Title: smyd5 (Protein-lysine N-trimethyltransferase SMYD5) in Danio rerio

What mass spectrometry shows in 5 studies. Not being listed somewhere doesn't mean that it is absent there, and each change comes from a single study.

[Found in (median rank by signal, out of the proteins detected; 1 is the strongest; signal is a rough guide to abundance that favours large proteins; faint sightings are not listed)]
* PAC2 cells [no. 910 of 6400 (1 study)]
* gastrointestinal tract [no. 1100 of 1700 (1 study)]
* larva [no. 3900 of 6000 (1 study)]
* embryo [no. 5300 of 7700 (1 study)]

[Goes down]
* zebrafish PAC2 embryonic cell line cultured cells | day 28 (late stationary phase) vs day 4 (early exponential phase) | 1.6x (n=3)

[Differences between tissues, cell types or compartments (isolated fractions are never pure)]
* lens of adult wild-type AB zebrafish | lens nucleus vs lens cortex | 2x lower (n=3)